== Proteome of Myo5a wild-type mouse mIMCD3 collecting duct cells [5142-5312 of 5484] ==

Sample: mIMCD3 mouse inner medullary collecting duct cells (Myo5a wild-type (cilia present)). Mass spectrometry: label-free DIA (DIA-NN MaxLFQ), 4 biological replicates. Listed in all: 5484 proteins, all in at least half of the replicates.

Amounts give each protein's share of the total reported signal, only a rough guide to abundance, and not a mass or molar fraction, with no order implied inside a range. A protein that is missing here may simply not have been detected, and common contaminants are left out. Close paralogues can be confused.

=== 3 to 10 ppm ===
{"gene": "Ada", "accession": "P03958", "name": "Adenosine deaminase"}
{"gene": "Adamtsl4", "accession": "Q80T21", "name": "ADAMTS-like protein 4"}
{"gene": "Aktip", "accession": "Q64362", "name": "AKT-interacting protein"}
{"gene": "Aldh1a2", "accession": "Q62148", "name": "Retinal dehydrogenase 2"}
{"gene": "Ambra1", "accession": "A2AH22", "name": "Activating molecule in BECN1-regulated autophagy protein 1"}
{"gene": "Amot", "accession": "Q8VHG2", "name": "Angiomotin"}
{"gene": "Amotl1", "accession": "Q9D4H4", "name": "Angiomotin-like protein 1"}
{"gene": "Angel2", "accession": "Q8K1C0", "name": "Protein angel homolog 2"}
{"gene": "Arhgap5", "accession": "P97393", "name": "Rho GTPase-activating protein 5"}
{"gene": "Aspm", "accession": "Q8CJ27", "name": "Abnormal spindle-like microcephaly-associated protein homolog"}
{"gene": "Atp6v0a2", "accession": "P15920", "name": "V-type proton ATPase 116 kDa subunit a 2"}
{"gene": "Aven", "accession": "Q9D9K3", "name": "Cell death regulator Aven"}
{"gene": "B4galt7", "accession": "Q8R087", "name": "Beta-1,4-galactosyltransferase 7"}
{"gene": "B9d1", "accession": "Q9R1S0", "name": "B9 domain-containing protein 1"}
{"gene": "Bach1", "accession": "P97302", "name": "Transcription regulator protein BACH1"}
{"gene": "Bicra", "accession": "F8VPZ9", "name": "BRD4-interacting chromatin-remodeling complex-associated protein"}
{"gene": "Brd9", "accession": "Q3UQU0", "name": "Bromodomain-containing protein 9"}
{"gene": "Cbx2", "accession": "P30658", "name": "Chromobox protein homolog 2"}
{"gene": "Cdca2", "accession": "Q14B71", "name": "Cell division cycle-associated protein 2"}
{"gene": "Cenpn", "accession": "Q9CZW2", "name": "Centromere protein N"}
{"gene": "Cep290", "accession": "Q6A078", "name": "Centrosomal protein of 290 kDa"}
{"gene": "Cep97", "accession": "Q9CZ62", "name": "Centrosomal protein of 97 kDa"}
{"gene": "Chtf8", "accession": "P0CG15", "name": "Chromosome transmission fidelity protein 8 homolog"}
{"gene": "Cnot8", "accession": "Q9D8X5", "name": "CCR4-NOT transcription complex subunit 8"}
{"gene": "Commd6", "accession": "Q3V4B5", "name": "COMM domain-containing protein 6"}
{"gene": "Coq6", "accession": "Q8R1S0", "name": "Ubiquinone biosynthesis monooxygenase COQ6, mitochondrial"}
{"gene": "Coq8b", "accession": "Q566J8", "name": "Atypical kinase COQ8B, mitochondrial"}
{"gene": "Cuedc1", "accession": "Q8R3V6", "name": "CUE domain-containing protein 1"}
{"gene": "Dcaf11", "accession": "Q91VU6", "name": "DDB1- and CUL4-associated factor 11"}
{"gene": "Dcun1d3", "accession": "Q8K0V2", "name": "DCN1-like protein 3"}
{"gene": "Dennd2b", "accession": "Q924W7", "name": "DENN domain-containing protein 2B"}
{"gene": "Dennd6a", "accession": "Q8BH65", "name": "Protein DENND6A"}
{"gene": "Deptor", "accession": "Q570Y9", "name": "DEP domain-containing mTOR-interacting protein"}
{"gene": "Dera", "accession": "Q91YP3", "name": "Deoxyribose-phosphate aldolase"}
{"gene": "Dhcr24", "accession": "Q8VCH6", "name": "Delta(24)-sterol reductase"}
{"gene": "Dhrs7", "accession": "Q9CXR1", "name": "Dehydrogenase/reductase SDR family member 7"}
{"gene": "Diaph3", "accession": "Q9Z207", "name": "Protein diaphanous homolog 3"}
{"gene": "Dnah12", "accession": "Q3V0Q1", "name": "Dynein axonemal heavy chain 12"}
{"gene": "Emp2", "accession": "O88662", "name": "Epithelial membrane protein 2"}
{"gene": "Fam76a", "accession": "Q922G2", "name": "Protein FAM76A"}
{"gene": "Fam83g", "accession": "Q5SWY7", "name": "Protein FAM83G"}
{"gene": "Fbxl20", "accession": "Q9CZV8", "name": "F-box/LRR-repeat protein 20"}
{"gene": "Fdx2", "accession": "Q9CPW2", "name": "Ferredoxin-2, mitochondrial"}
{"gene": "Fgfr1op2", "accession": "Q9CRA9", "name": "FGFR1 oncogene partner 2 homolog"}
{"gene": "Galnt10", "accession": "Q6P9S7", "name": "Polypeptide N-acetylgalactosaminyltransferase 10"}
{"gene": "Gas2l3", "accession": "Q3UWW6", "name": "GAS2-like protein 3"}
{"gene": "Gbe1", "accession": "Q9D6Y9", "name": "1,4-alpha-glucan-branching enzyme"}
{"gene": "Ggct", "accession": "Q9D7X8", "name": "Gamma-glutamylcyclotransferase"}
{"gene": "Gins1", "accession": "Q9CZ15", "name": "DNA replication complex GINS protein PSF1"}
{"gene": "Golim4", "accession": "Q8BXA1", "name": "Golgi integral membrane protein 4"}
{"gene": "Gpam", "accession": "Q61586", "name": "Glycerol-3-phosphate acyltransferase 1, mitochondrial"}
{"gene": "Grk6", "accession": "O70293", "name": "G protein-coupled receptor kinase 6"}
{"gene": "Guf1", "accession": "Q8C3X4", "name": "Translation factor Guf1, mitochondrial"}
{"gene": "Hexim2", "accession": "Q3TVI4", "name": "Protein HEXIM2"}
{"gene": "Hmgn3", "accession": "Q9DCB1", "name": "High mobility group nucleosome-binding domain-containing protein 3"}
{"gene": "Hps3", "accession": "Q91VB4", "name": "BLOC-2 complex member HPS3"}
{"gene": "Hsd17b7", "accession": "O88736", "name": "3-keto-steroid reductase/17-beta-hydroxysteroid dehydrogenase 7"}
{"gene": "Ift43", "accession": "Q9DA69", "name": "Intraflagellar transport protein 43 homolog"}
{"gene": "Ift46", "accession": "Q9DB07", "name": "Intraflagellar transport protein 46 homolog"}
{"gene": "Ift80", "accession": "Q8K057", "name": "Intraflagellar transport protein 80 homolog"}
{"gene": "Ing3", "accession": "Q8VEK6", "name": "Inhibitor of growth protein 3"}
{"gene": "Inpp5b", "accession": "Q8K337", "name": "Type II inositol 1,4,5-trisphosphate 5-phosphatase"}
{"gene": "Iqsec1", "accession": "Q8R0S2", "name": "IQ motif and SEC7 domain-containing protein 1"}
{"gene": "Jade1", "accession": "Q6ZPI0", "name": "Protein Jade-1"}
{"gene": "Kdm5b", "accession": "Q80Y84", "name": "Lysine-specific demethylase 5B"}
{"gene": "Klhdc2", "accession": "Q4G5Y1", "name": "Kelch domain-containing protein 2"}
{"gene": "Knl1", "accession": "Q66JQ7", "name": "Outer kinetochore KNL1 complex subunit KNL1"}
{"gene": "Lmf2", "accession": "Q8C3X8", "name": "Lipase maturation factor 2"}
{"gene": "Lpin1", "accession": "Q91ZP3", "name": "Phosphatidate phosphatase LPIN1"}
{"gene": "Lrig1", "accession": "P70193", "name": "Leucine-rich repeats and immunoglobulin-like domains protein 1"}
{"gene": "Lrrc14", "accession": "Q8VC16", "name": "Leucine-rich repeat-containing protein 14"}
{"gene": "Maf1", "accession": "Q9D0U6", "name": "Repressor of RNA polymerase III transcription MAF1 homolog"}
{"gene": "Map3k7", "accession": "Q62073", "name": "Mitogen-activated protein kinase kinase kinase 7"}
{"gene": "Mapre2", "accession": "Q8R001", "name": "Microtubule-associated protein RP/EB family member 2"}
{"gene": "Mcee", "accession": "Q9D1I5", "name": "Methylmalonyl-CoA epimerase, mitochondrial"}
{"gene": "Mcm8", "accession": "Q9CWV1", "name": "DNA helicase MCM8"}
{"gene": "Mink1", "accession": "Q9JM52", "name": "Misshapen-like kinase 1"}
{"gene": "Mllt10", "accession": "O54826", "name": "Protein AF-10"}
{"gene": "Mlycd", "accession": "Q99J39", "name": "Malonyl-CoA decarboxylase, mitochondrial"}
{"gene": "Msl1", "accession": "Q6PDM1", "name": "Male-specific lethal 1 homolog"}
{"gene": "Mto1", "accession": "Q923Z3", "name": "5-taurinomethyluridine-[tRNA] synthase subunit MTO1, mitochondrial"}
{"gene": "Mtrfr", "accession": "Q80VP5", "name": "Mitochondrial translation release factor in rescue"}
{"gene": "Mtrr", "accession": "Q8C1A3", "name": "Methionine synthase reductase"}
{"gene": "Nat9", "accession": "Q3UG98", "name": "Alpha/beta-tubulin-N-acetyltransferase 9"}
{"gene": "Nav1", "accession": "Q8CH77", "name": "Neuron navigator 1"}
{"gene": "Ncoa6", "accession": "Q9JL19", "name": "Nuclear receptor coactivator 6"}
{"gene": "Net1", "accession": "Q9Z206", "name": "Neuroepithelial cell-transforming gene 1 protein"}
{"gene": "Nme6", "accession": "O88425", "name": "Nucleoside diphosphate kinase 6"}
{"gene": "Nr2c2ap", "accession": "Q3TV70", "name": "Nuclear receptor 2C2-associated protein"}
{"gene": "Nr2f2", "accession": "P43135", "name": "COUP transcription factor 2"}
{"gene": "Nrp1", "accession": "P97333", "name": "Neuropilin-1"}
{"gene": "Nuf2", "accession": "Q99P69", "name": "Kinetochore protein Nuf2"}
{"gene": "Nup210", "accession": "Q9QY81", "name": "Nuclear pore membrane glycoprotein 210"}
{"gene": "Obsl1", "accession": "D3YYU8", "name": "Obscurin-like protein 1"}
{"gene": "Oscp1", "accession": "Q8BHW2", "name": "Protein OSCP1"}
{"gene": "Oxld1", "accession": "Q9CR10", "name": "Oxidoreductase-like domain-containing protein 1"}
{"gene": "Pak1", "accession": "O88643", "name": "Serine/threonine-protein kinase PAK 1"}
{"gene": "Pank3", "accession": "Q8R2W9", "name": "Pantothenate kinase 3"}
{"gene": "Pdk2", "accession": "Q9JK42", "name": "[Pyruvate dehydrogenase (acetyl-transferring)] kinase isozyme 2, mitochondrial"}
{"gene": "Phf12", "accession": "Q5SPL2", "name": "PHD finger protein 12"}
{"gene": "Phf20", "accession": "Q8BLG0", "name": "PHD finger protein 20"}
{"gene": "Phlpp2", "accession": "Q8BXA7", "name": "PH domain leucine-rich repeat-containing protein phosphatase 2"}
{"gene": "Pi4kb", "accession": "Q8BKC8", "name": "Phosphatidylinositol 4-kinase beta"}
{"gene": "Pias1", "accession": "O88907", "name": "E3 SUMO-protein ligase PIAS1"}
{"gene": "Plekha3", "accession": "Q9ERS4", "name": "Pleckstrin homology domain-containing family A member 3"}
{"gene": "Plekho1", "accession": "Q9JIY0", "name": "Pleckstrin homology domain-containing family O member 1"}
{"gene": "Plin2", "accession": "P43883", "name": "Perilipin-2"}
{"gene": "Pnpla6", "accession": "Q3TRM4", "name": "Patatin-like phospholipase domain-containing protein 6"}
{"gene": "Poc5", "accession": "Q9DBS8", "name": "Centrosomal protein POC5"}
{"gene": "Polrmt", "accession": "Q8BKF1", "name": "DNA-directed RNA polymerase, mitochondrial"}
{"gene": "Ptprs", "accession": "B0V2N1", "name": "Receptor-type tyrosine-protein phosphatase S"}
{"gene": "Pyurf", "accession": "Q9D1C3", "name": "Protein preY, mitochondrial"}
{"gene": "Q3UE31", "accession": "Q3UE31", "name": "Uncharacterized protein KIAA0930 homolog"}
{"gene": "Ralgapa2", "accession": "A3KGS3", "name": "Ral GTPase-activating protein subunit alpha-2"}
{"gene": "Rap1gap2", "accession": "Q5SVL6", "name": "Rap1 GTPase-activating protein 2"}
{"gene": "Rasa3", "accession": "Q60790", "name": "Ras GTPase-activating protein 3"}
{"gene": "Rassf6", "accession": "Q80UQ2", "name": "Ras association domain-containing protein 6"}
{"gene": "Rbfa", "accession": "Q6P3B9", "name": "Putative ribosome-binding factor A, mitochondrial"}
{"gene": "Rfx1", "accession": "P48377", "name": "MHC class II regulatory factor RFX1"}
{"gene": "Rfx3", "accession": "P48381", "name": "Transcription factor RFX3"}
{"gene": "Rhpn1", "accession": "Q61085", "name": "Rhophilin-1"}
{"gene": "Ric1", "accession": "Q69ZJ7", "name": "Guanine nucleotide exchange factor subunit RIC1"}
{"gene": "Rxrb", "accession": "P28704", "name": "Retinoic acid receptor RXR-beta"}
{"gene": "Sh3rf1", "accession": "Q69ZI1", "name": "E3 ubiquitin-protein ligase SH3RF1"}
{"gene": "Sidt2", "accession": "Q8CIF6", "name": "SID1 transmembrane family member 2"}
{"gene": "Sirt4", "accession": "Q8R216", "name": "NAD-dependent protein lipoamidase sirtuin-4, mitochondrial"}
{"gene": "Siva1", "accession": "O54926", "name": "Apoptosis regulatory protein Siva"}
{"gene": "Slc1a4", "accession": "O35874", "name": "Neutral amino acid transporter A"}
{"gene": "Slc27a4", "accession": "Q91VE0", "name": "Long-chain fatty acid transport protein 4"}
{"gene": "Slc30a6", "accession": "Q8BJM5", "name": "Zinc transporter 6"}
{"gene": "Slc38a10", "accession": "Q5I012", "name": "Solute carrier family 38 member 10"}
{"gene": "Slc7a6", "accession": "Q8BGK6", "name": "Y+L amino acid transporter 2"}
{"gene": "Slco2a1", "accession": "Q9EPT5", "name": "Solute carrier organic anion transporter family member 2A1"}
{"gene": "Slco4a1", "accession": "Q8K078", "name": "Solute carrier organic anion transporter family member 4A1"}
{"gene": "Slit2", "accession": "Q9R1B9", "name": "Slit homolog 2 protein"}
{"gene": "Smpdl3b", "accession": "P58242", "name": "Acid sphingomyelinase-like phosphodiesterase 3b"}
{"gene": "Smtnl2", "accession": "Q8CI12", "name": "Smoothelin-like protein 2"}
{"gene": "Smurf2", "accession": "A2A5Z6", "name": "E3 ubiquitin-protein ligase SMURF2"}
{"gene": "Snupn", "accession": "Q80W37", "name": "Snurportin-1"}
{"gene": "Spast", "accession": "Q9QYY8", "name": "Spastin"}
{"gene": "Srebf2", "accession": "Q3U1N2", "name": "Sterol regulatory element-binding protein 2"}
{"gene": "Stat5a", "accession": "P42230", "name": "Signal transducer and activator of transcription 5A"}
{"gene": "Sun2", "accession": "Q8BJS4", "name": "SUN domain-containing protein 2"}
{"gene": "Tab3", "accession": "Q571K4", "name": "TGF-beta-activated kinase 1 and MAP3K7-binding protein 3"}
{"gene": "Tdp2", "accession": "Q9JJX7", "name": "Tyrosyl-DNA phosphodiesterase 2"}
{"gene": "Tfb2m", "accession": "Q3TL26", "name": "Dimethyladenosine transferase 2, mitochondrial"}
{"gene": "Tmcc3", "accession": "Q8R310", "name": "Transmembrane and coiled-coil domain protein 3"}
{"gene": "Tmem175", "accession": "Q9CXY1", "name": "Endosomal/lysosomal proton channel TMEM175"}
{"gene": "Tnik", "accession": "P83510", "name": "Traf2 and NCK-interacting protein kinase"}
{"gene": "Tprkb", "accession": "Q8QZZ7", "name": "EKC/KEOPS complex subunit Tprkb"}
{"gene": "Trim26", "accession": "Q99PN3", "name": "Tripartite motif-containing protein 26"}
{"gene": "Ttc17", "accession": "E9PVB5", "name": "Tetratricopeptide repeat protein 17"}
{"gene": "Ttc19", "accession": "Q8CC21", "name": "Tetratricopeptide repeat protein 19, mitochondrial"}
{"gene": "Ttc9", "accession": "Q3V038", "name": "Tetratricopeptide repeat protein 9A"}
{"gene": "Tubgcp6", "accession": "G5E8P0", "name": "Gamma-tubulin complex component 6"}
{"gene": "Tut7", "accession": "Q5BLK4", "name": "Terminal uridylyltransferase 7"}
{"gene": "Txnrd2", "accession": "Q9JLT4", "name": "Thioredoxin reductase 2, mitochondrial"}
{"gene": "Ube2e1", "accession": "P52482", "name": "Ubiquitin-conjugating enzyme E2 E1"}
{"gene": "Unkl", "accession": "Q5FWH2", "name": "Putative E3 ubiquitin-protein ligase UNKL"}
{"gene": "Uqcc6", "accession": "Q8BTC1", "name": "Ubiquinol-cytochrome c reductase complex assembly factor 6"}
{"gene": "Use1", "accession": "Q9CQ56", "name": "Vesicle transport protein USE1"}
{"gene": "Vgll4", "accession": "Q80V24", "name": "Transcription cofactor vestigial-like protein 4"}
{"gene": "Vps13b", "accession": "Q80TY5", "name": "Intermembrane lipid transfer protein VPS13B"}
{"gene": "Wdr37", "accession": "Q8CBE3", "name": "WD repeat-containing protein 37"}
{"gene": "Wdr73", "accession": "Q9CWR1", "name": "Integrator complex assembly factor WDR73"}
{"gene": "Ythdc2", "accession": "B2RR83", "name": "3'-5' RNA helicase YTHDC2"}
{"gene": "Zc3h8", "accession": "Q9JJ48", "name": "Zinc finger CCCH domain-containing protein 8"}
{"gene": "Zdhhc8", "accession": "Q5Y5T5", "name": "Palmitoyltransferase ZDHHC8"}
{"gene": "Zfand3", "accession": "Q497H0", "name": "AN1-type zinc finger protein 3"}
{"gene": "Zmpste24", "accession": "Q80W54", "name": "CAAX prenyl protease 1 homolog"}
{"gene": "Zzz3", "accession": "Q6KAQ7", "name": "ZZ-type zinc finger-containing protein 3"}